# OsJ_14693 (Uncharacterized protein) in Oryza sativa

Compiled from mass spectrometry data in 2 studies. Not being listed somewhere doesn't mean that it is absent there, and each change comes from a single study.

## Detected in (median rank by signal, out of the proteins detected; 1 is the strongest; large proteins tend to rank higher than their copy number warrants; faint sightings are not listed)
- seed | #2700 of 6000 (1 study)
- leaf | #3100 of 7700 (2 studies, 2200 to 4000)

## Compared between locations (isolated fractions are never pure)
- Oryza sativa; seed vs leaf: 1.5-fold higher (n=3)